== TOP2B – DNA topoisomerase 2, Sus scrofa [A0A5G2R5Z1] ==

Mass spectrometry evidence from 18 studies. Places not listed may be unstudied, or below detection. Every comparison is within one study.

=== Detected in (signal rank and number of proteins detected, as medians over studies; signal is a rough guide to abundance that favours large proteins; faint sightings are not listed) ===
* granulosa cells: #56 of 3700 (2 studies, 52 to 61)
* anterior pituitary cells: #650 of 6400 (1 study)
* pancreatic ductal organoids: #1100 of 8300 (1 study)
* lung: #1000 of 6100 (1 study)
* stomach fundus: #650 of 2400 (1 study)
* peripheral blood mononuclear cells: #760 of 2800 (1 study)
* ileum: #1000 of 3300 (1 study)
* airway leukocytes: #920 of 2400 (1 study)
* cecum: #1200 of 3500 (1 study)
* jejunum: #1300 of 3500 (1 study)
* duodenum: #1300 of 3500 (1 study)
* lung upper lobe: #1200 of 2900 (1 study)
* endometrium: #1600 of 5100 (1 study)
* proximal colon: #1400 of 3500 (1 study)
* lung lower lobe: #1300 of 3200 (1 study)
* breast: #1100 of 2200 (1 study)
* distal colon: #1400 of 3200 (1 study)
* artery: #1300 of 2100 (1 study)
* pancreas: #2300 of 6500 (2 studies, 1900 to 2600)
* stomach pylorus: #1600 of 3000 (1 study)
* lung: #2000 of 4600 (1 study)
* kidney: #1900 of 3300 (1 study)
* heart left ventricle: #2300 of 3500 (1 study)
* liver: #2900 of 5600 (1 study)
* caudate nucleus: #3600 of 5100 (1 study)